SAP30 – Histone deacetylase complex subunit SAP30 in Homo sapiens (entries 1 to 155 of 310)

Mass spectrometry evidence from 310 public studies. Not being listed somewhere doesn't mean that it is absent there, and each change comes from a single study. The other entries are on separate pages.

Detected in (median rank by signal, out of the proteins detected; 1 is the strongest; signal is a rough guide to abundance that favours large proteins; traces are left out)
* vertebra bone marrow  no. 630 of 5400 (1 study)
* pelvis bone marrow  no. 990 of 5500 (1 study)
* Merkel cell carcinoma xenograft tumor (Homo sapiens with Mus musculus)  no. 1800 of 11000 (1 study)
* telencephalic organoids  no. 1400 of 5900 (1 study)
* skull bone marrow  no. 1300 of 4300 (1 study)
* SEM cells  no. 2000 of 8100 (1 study)
* pelvis  no. 1600 of 5400 (1 study)
* prostate tumor orthograft (Homo sapiens with Mus musculus)  no. 1300 of 3000 (1 study)
* cancer cell lines  no. 2200 of 7300 (1 study)
* T-ALL cells  no. 2400 of 7500 (1 study)
* MCF10A cells  no. 2400 of 6800 (2 studies, 1500 to 3300)
* induced pluripotent stem cells  no. 2600 of 7800 (11 studies, middle half 2100 to 3400)
* MAST109 cells  no. 2900 of 8700 (1 study)
* HMC3 cells  no. 2800 of 8100 (2 studies, 1800 to 3800)
* EBC-1 cells  no. 2600 of 7100 (1 study)
* neural progenitor cells  no. 2700 of 7300 (3 studies, 2400 to 4400)
* KM12C cells  no. 2600 of 6800 (1 study)
* double-positive cells  no. 2400 of 5800 (1 study)
* neurons  no. 2400 of 5800 (1 study)
* SK-N-BE(2) cells  no. 2600 of 6600 (2 studies, 2400 to 2800)
* Mast97 cells  no. 3000 of 8700 (1 study)
* T2 cells  no. 2200 of 4700 (1 study)
* embryoid bodies  no. 2800 of 7200 (1 study)
* OCI cells  no. 1700 of 2600 (1 study)
* 293T cells  no. 2900 of 7600 (1 study)
* 293T cells (Homo sapiens with Severe acute respiratory syndrome coronavirus 2)  no. 2900 of 7600 (1 study)
* SK-N-BE(2) cells (Homo sapiens with Human alphaherpesvirus 3)  no. 2600 of 5600 (1 study)
* iPSC-derived dopaminergic neurons  no. 3200 of 8800 (1 study)
* iPSC-derived cardiomyocytes  no. 3600 of 11000 (1 study)
* brain microvascular endothelial cells  no. 2300 of 4500 (2 studies, 2300 to 2400)
* OV231 cells  no. 3000 of 7200 (1 study)
* KCNR cells  no. 3300 of 8700 (1 study)
* DLD-1 cells  no. 3300 of 8900 (3 studies, 1400 to 6400)
* KBM-7 cells  no. 3100 of 7500 (1 study)
* THP-1 cells  no. 2800 of 6200 (4 studies, 2000 to 3800)
* JeKo-1 cells  no. 2700 of 5500 (1 study)
* DAOY cells  no. 3000 of 7000 (1 study)
* Huh7 cells (Homo sapiens with Severe acute respiratory syndrome coronavirus 2)  no. 3200 of 7600 (1 study)
* vertebra  no. 2800 of 5700 (1 study)
* A431 cells  no. 3300 of 7900 (3 studies, 2400 to 4800)
* MD55A3 cells  no. 3300 of 7700 (1 study)
* OPM-2 cells  no. 3400 of 8100 (1 study)
* iPSC-derived microglia  no. 3100 of 6700 (2 studies, 2300 to 3900)
* gastric cancer cell lines  no. 3300 of 7500 (1 study)
* KMS-34 cells  no. 2600 of 4700 (1 study)
* NCI-H660 cells  no. 3800 of 9500 (1 study)
* MOLT-4 cells  no. 2900 of 5600 (2 studies, 2700 to 3100)
* HFFF2 cells (Homo sapiens with Human betaherpesvirus 5)  no. 3200 of 6800 (1 study)
* HLE-B3 cells  no. 2700 of 4600 (1 study)
* RS4;11 cells  no. 3000 of 5800 (1 study)
* OVCAR-3 cells  no. 3400 of 7300 (1 study)
* OVCAR-8 cells  no. 3100 of 6000 (1 study)
* glioblastoma cells  no. 3400 of 7200 (1 study)
* LP-1 cells  no. 3700 of 8100 (1 study)
* THP-1 macrophages  no. 3400 of 7100 (1 study)
* THP-1 macrophages (Homo sapiens with Vaccinia virus)  no. 3500 of 7200 (1 study)
* peripheral blood leukocytes  no. 2700 of 4100 (1 study)
* giant cell tumor of bone cells  no. 3500 of 7000 (1 study)
* SK-OV-3 cells  no. 2600 of 3900 (1 study)
* mesenchymal stem cells  no. 3300 of 6300 (1 study)
* SH-SY5Y cells  no. 3700 of 7500 (11 studies, middle half 3100 to 4300)
* AGS cells  no. 3100 of 5200 (2 studies, 3000 to 3100)
* LS174T cells  no. 3300 of 6000 (1 study)
* MDA-MB-231 cells  no. 4100 of 9300 (5 studies, 3700 to 5800)
* 2-cell embryo  no. 3300 of 6100 (1 study)
* SUM159PT cells  no. 3600 of 6800 (2 studies, 3000 to 4100)
* PL-21 cells  no. 3300 of 5700 (1 study)
* OCI-AML3 cells  no. 3100 of 5200 (2 studies, 2500 to 3700)
* OV81.2 cells  no. 3700 of 7200 (1 study)
* osteosarcoma cells  no. 3700 of 7100 (1 study)
* HEK293 cells  no. 3700 of 7100 (20 studies, middle half 3100 to 4500)
* HEL92.1.7 cells  no. 3400 of 5800 (1 study)
* Kasumi-1 cells  no. 3100 of 5000 (2 studies, 2500 to 3800)
* embryonic stem cells  no. 4200 of 9000 (3 studies, 4000 to 4500)
* peripheral blood leukemia cells  no. 3300 of 5600 (3 studies, 3300 to 4000)
* A375 cells  no. 4000 of 8000 (5 studies, 3600 to 5500)
* Jurkat cells  no. 3600 of 6500 (11 studies, middle half 2600 to 4000)
* HEK293T cells  no. 3800 of 7300 (15 studies, middle half 3000 to 4300)
* cerebral organoids  no. 3900 of 7500 (3 studies, 2700 to 4200)
* KYSE-270 cells  no. 4100 of 8300 (1 study)
* A-498 cells  no. 3800 of 7400 (1 study)
* HEK293T cells (Homo sapiens with Severe acute respiratory syndrome coronavirus 2)  no. 3200 of 5200 (1 study)
* NT2-D1 cells  no. 3100 of 4800 (1 study)
* fibroblasts (Homo sapiens with Human betaherpesvirus 5)  no. 3700 of 6900 (1 study)
* N/TERT-1 keratinocytes  no. 3700 of 6900 (1 study)
* Flp-In 293 cells  no. 4000 of 7700 (1 study)
* U937 cells  no. 3600 of 6100 (4 studies, 3100 to 4800)
* TIG-3 cells  no. 3800 of 6700 (1 study)
* iPSC-derived neuronal cells  no. 4000 of 7600 (1 study)
* OECM-1 cells  no. 3800 of 6700 (1 study)
* KM12 cells  no. 3800 of 6700 (1 study)
* SNU-C5 cells (Homo sapiens with Escherichia coli)  no. 4400 of 9100 (1 study)
* NCI-H1975 cells  no. 4100 of 7900 (1 study)
* SK-MEL-239 cells  no. 3200 of 4700 (1 study)
* SW620 cells  no. 4000 of 7300 (2 studies, 3300 to 4600)
* BT-20 cells  no. 4200 of 8100 (1 study)
* KM12SM cells  no. 3800 of 6700 (1 study)
* ME-1 cells  no. 3600 of 5800 (1 study)
* MV4-11 cells  no. 4000 of 7400 (3 studies, 3200 to 5000)
* hESC-derived organoids  no. 4000 of 7200 (1 study)
* U2OS cells  no. 3900 of 6700 (7 studies, 2400 to 4500)
* SNU-C5 cells  no. 4200 of 8000 (1 study)
* NB4 cells  no. 3600 of 6000 (1 study)
* fibroblasts  no. 4100 of 7500 (2 studies, 3200 to 5000)
* low-grade serous ovarian carcinoma cell lines  no. 3500 of 5500 (1 study)
* testis  no. 3600 of 5700 (1 study)
* A549-hACE2 cells  no. 3900 of 6700 (1 study)
* A2780 cells  no. 4100 of 7300 (1 study)
* HPAC cells  no. 3700 of 6100 (1 study)
* SK-MEL-2 cells  no. 4300 of 8000 (1 study)
* K562 cells  no. 4000 of 7100 (13 studies, middle half 3200 to 4700)
* Panc 10.05 cells  no. 3500 of 5500 (1 study)
* A549-ACE2 cells  no. 3800 of 6300 (1 study)
* A549-hACE2 cells (Homo sapiens with Severe acute respiratory syndrome coronavirus 2)  no. 3900 of 6700 (1 study)
* COR-L24 cells  no. 4400 of 8500 (1 study)
* PC-3 cells  no. 4600 of 9000 (1 study)
* MCF-7 cells  no. 4100 of 7300 (12 studies, middle half 2900 to 4500)
* lymphoma cell lines  no. 4600 of 9100 (1 study)
* KG-1 cells  no. 3800 of 6000 (1 study)
* SK-MEL-147 cells  no. 4300 of 8000 (1 study)
* A549 cells  no. 4300 of 7900 (9 studies, middle half 3800 to 5000)
* Ramos cells  no. 4000 of 6600 (3 studies, 3100 to 4600)
* HAP1 cells  no. 4200 of 7200 (8 studies, middle half 2800 to 4400)
* CD34+ hematopoietic stem/progenitor cells  no. 4100 of 7000 (1 study)
* trophectoderm-like cells  no. 4600 of 8600 (1 study)
* MM.1S cells  no. 4000 of 6400 (4 studies, 3500 to 5000)
* NCI-H1568 cells  no. 4200 of 7200 (1 study)
* stem cell-derived cerebral organoids  no. 3700 of 5600 (1 study)
* ML-2 cells  no. 3800 of 5800 (1 study)
* HCT116 cells  no. 4400 of 7800 (9 studies, middle half 4000 to 4900)
* QBI-293 cells  no. 4200 of 7000 (1 study)
* HT-1080 cells  no. 4200 of 6900 (2 studies, 2600 to 5700)
* BT-549 cells  no. 4300 of 7500 (1 study)
* LPS141 cells  no. 4100 of 6600 (1 study)
* colorectal cancer organoids  no. 4000 of 6400 (1 study)
* BT-474 cells  no. 4500 of 8000 (2 studies, 4200 to 4700)
* HT-29 cells  no. 4700 of 8600 (2 studies, 4100 to 5200)
* HUVEC-CS cells  no. 3900 of 5900 (1 study)
* HEK293 Flp-In cells  no. 4600 of 8400 (1 study)
* PANC-1 cells  no. 4600 of 8200 (2 studies, 3900 to 5300)
* germinal vesicle oocytes  no. 3900 of 6000 (1 study)
* Ewing sarcoma xenograft tumors (Homo sapiens with Mus musculus)  no. 3800 of 5600 (1 study)
* CD4+ T cells  no. 4500 of 7700 (2 studies, 4000 to 4900)
* ARPE-19 cells  no. 4600 of 8300 (1 study)
* OCI-AML2 cells  no. 4000 of 6100 (1 study)
* A549-ACE2 cells (Homo sapiens with Severe acute respiratory syndrome coronavirus 2)  no. 4000 of 6300 (1 study)
* U-87 MG cells  no. 4500 of 7900 (2 studies, 4300 to 4800)
* LM2 cells  no. 4400 of 7400 (1 study)
* RKO cells  no. 4400 of 7300 (2 studies, 3900 to 4900)
* MOLM-13 cells  no. 4500 of 7600 (2 studies, 3800 to 5200)
* PLB-985 cells  no. 3900 of 5900 (1 study)
* UT-7 cells  no. 4000 of 5900 (1 study)
* LNCaP cells  no. 4900 of 8800 (1 study)
* Calu-3 cells  no. 4400 of 7400 (1 study)
* WM239A cells  no. 4400 of 7200 (1 study)